## Curculin-like (Mannose-binding) lectin family protein (At5g18470), Arabidopsis thaliana [AT5G18470]

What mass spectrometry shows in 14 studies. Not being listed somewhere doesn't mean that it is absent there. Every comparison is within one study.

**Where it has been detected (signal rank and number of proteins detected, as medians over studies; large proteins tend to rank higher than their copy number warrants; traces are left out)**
* leaf [no. 1600 of 4000 (2 studies, 820 to 2500)]
* whole plant [no. 2800 of 7500 (2 studies, 2700 to 2900)]
* seed [no. 5400 of 7800 (1 study)]

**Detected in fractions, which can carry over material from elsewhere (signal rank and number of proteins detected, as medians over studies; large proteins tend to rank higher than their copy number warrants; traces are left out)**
* leaf apoplast, apoplastic fluid (Arabidopsis thaliana with Albugo candida) [no. 210 of 2000 (1 study)]
* leaf apoplast, apoplastic fluid (Arabidopsis thaliana with Albugo laibachii) [no. 390 of 2000 (1 study)]
* leaf, cell wall [no. 470 of 2300 (1 study)]
* leaf, apoplastic fluid [no. 380 of 1300 (1 study)]

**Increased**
* ciaf1-1 mutant vs wild type Col-0, in leaves of mature rosette of Arabidopsis thaliana: 1.6x (n=2)
* pNHP1 line vs wild type, in leaves of 28-day-old Arabidopsis thaliana plants: 30x (n=3)
* pNHP2 line vs wild type, in leaves of 28-day-old Arabidopsis thaliana plants: 34x (n=3)
* Albugo candida Nc2 infection (10 days) vs uninfected, in apoplastic fluid from leaves of Arabidopsis thaliana: 10x (n=3)
* 300 mM mannitol vs control, 24 h, in roots of Arabidopsis thaliana Col-0 seedlings: 2.9x (n=4)
* imbibed (48 h) vs freshly harvested seeds, polysomal fraction, in seeds of Arabidopsis thaliana accession Col-0: 6x (n=3)
* var1-1 mutant vs wild type, under cold stress at 12 °C, in whole Arabidopsis thaliana plants: quantified only in var1 cold (n=3)
* nitrogen starvation vs control with nitrogen, in Arabidopsis thaliana Col-0 plants: 2.2x (n=4)
* nitrogen starvation vs control with nitrogen, in atg5 knockout, in Arabidopsis thaliana plants: 4x (n=4)
* nitrogen starvation vs control with nitrogen, in atg7 knockout, in Arabidopsis thaliana plants: 4.3x (n=4)

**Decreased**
* Cvi-0 vs Col-0, imbibed seeds, monosomal fraction, in seeds of Arabidopsis thaliana accession Cvi-0 vs seeds of Arabidopsis thaliana accession Col-0: 2.9x (n=3)